## Metabolites identified in a cold-pressed beet, carrot, apple, ginger and lemon juice

A commercial cold-pressed juice made from beetroot with carrot, apple, ginger and lemon was profiled by untargeted liquid chromatography with tandem mass spectrometry in a broad food survey. Compounds were named by library matching of fragment spectra, so the list covers only a few of the juice's constituents.

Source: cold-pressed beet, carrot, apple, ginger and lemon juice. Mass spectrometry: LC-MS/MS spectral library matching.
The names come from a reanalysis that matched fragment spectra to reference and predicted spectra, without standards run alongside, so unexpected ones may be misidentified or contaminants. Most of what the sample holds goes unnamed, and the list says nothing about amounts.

- 6-Gingerol
- Dopamine
- Hexahydrocurcumin
- N-Feruloyl-3-methoxytyramine
- Riboflavin
- Tetrahydroharman-3-carboxylic acid
- Tryptophan

6-Gingerol and hexahydrocurcumin are phenolic compounds typical of ginger rhizome, so they most likely come from the ginger in the blend. Tetrahydroharman-3-carboxylic acid is a beta-carboline that can form from tryptophan in processed fruit products and juices.